== PNP (Purine nucleoside phosphorylase) in Bos taurus [P55859] ==

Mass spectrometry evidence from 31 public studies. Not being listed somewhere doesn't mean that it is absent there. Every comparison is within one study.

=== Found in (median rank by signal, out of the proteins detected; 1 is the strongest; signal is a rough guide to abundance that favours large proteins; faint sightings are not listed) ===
submandibular gland: rank 120 of 3100 (1 study)
myoblasts: rank 300 of 4800 (1 study)
milk somatic cells: rank 180 of 1500 (1 study)
foodcrust: rank 68 of 230 (1 study)
rumen epithelium: rank 270 of 3000 (1 study)
anterior pituitary: rank 340 of 3800 (1 study)
kidney: rank 420 of 5200 (1 study)
corpus luteum: rank 260 of 1700 (1 study)
blastocyst: rank 320 of 2300 (1 study)
vitreous humor: rank 250 of 1200 (1 study)
endometrial epithelial cells: rank 330 of 1700 (1 study)
granulosa cells: rank 530 of 4100 (1 study)
embryo: rank 370 of 1700 (1 study)
MDBK cells (Bos taurus with Caprine alphaherpesvirus 1): rank 530 of 3100 (1 study)
arcuate nucleus: rank 630 of 4300 (1 study)
MDBK cells: rank 570 of 3100 (1 study)
longissimus thoracis muscle: rank 260 of 600 (1 study)
blood serum: rank 240 of 400 (1 study)
cerebral cortex: rank 480 of 1200 (1 study)
skeletal muscle: rank 440 of 940 (1 study)
testis: rank 1100 of 4400 (1 study)
cumulus cells: rank 790 of 2100 (1 study)

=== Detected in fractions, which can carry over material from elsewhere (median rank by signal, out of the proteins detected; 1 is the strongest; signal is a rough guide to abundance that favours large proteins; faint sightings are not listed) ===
uterine fluid, extracellular vesicles: rank 120 of 1600 (2 studies, 41 to 210)
milk, extracellular vesicles: rank 95 of 500 (1 study)
BL20 cells, extracellular vesicles (Bos taurus with Theileria annulata): rank 120 of 810 (1 study)
lens cortex, soluble fraction: rank 180 of 710 (1 study)
seminal plasma, extracellular vesicles: rank 340 of 1800 (1 study)
rod outer segments, membranes: rank 460 of 2900 (1 study)
oviduct, decellularized extracellular matrix: rank 460 of 2500 (1 study)
heart, mitochondria: rank 550 of 3500 (1 study)
endometrium, decellularized extracellular matrix: rank 470 of 1900 (1 study)

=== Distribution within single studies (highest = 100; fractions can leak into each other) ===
oviduct decellularized extracellular matrix 100, endometrium decellularized extracellular matrix 87, ovarian cortex decellularized extracellular matrix 39, ovarian medulla decellularized extracellular matrix 34

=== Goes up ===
TNFα/IL-6/sIL-6R cytokines vs untreated [culture medium of knee articular cartilage explants from 1-2-week-old calves]: 2x (n=3)
injury plus cytokines vs untreated [culture medium of knee articular cartilage explants from 1-2-week-old calves]: 2.9x (n=3)
pregnancy month >7 vs month 1-2 [corpus luteum of German Fleckvieh dairy cows]: 1.7x (n=8)

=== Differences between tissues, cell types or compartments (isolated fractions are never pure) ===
outer cortex region 1 vs outer cortex region 2 [soluble fraction of lens cortex fiber cells from bovine lenses]: 2.1x higher (n=4)